Title: Interleukin enhancer-binding factor 2 homolog (ilf2) in Xenopus tropicalis

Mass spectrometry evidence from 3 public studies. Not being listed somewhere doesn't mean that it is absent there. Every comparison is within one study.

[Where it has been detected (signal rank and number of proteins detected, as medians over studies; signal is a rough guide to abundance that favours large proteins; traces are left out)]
embryo [#420 of 1900 (1 study)]
toe tip [#660 of 2300 (1 study)]
back skin [#700 of 2100 (1 study)]
toe tip with claw [#1100 of 2100 (1 study)]

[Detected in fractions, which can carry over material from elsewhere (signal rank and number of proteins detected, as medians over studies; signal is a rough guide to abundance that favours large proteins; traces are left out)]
skin, stratum corneum [#360 of 1200 (1 study)]

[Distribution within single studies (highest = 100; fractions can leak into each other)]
toe tip 100, back skin 89, toe tip with claw 30

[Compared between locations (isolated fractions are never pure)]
Xenopus tropicalis | clawed inner toe tips vs back skin | 2.7-fold lower (n=3)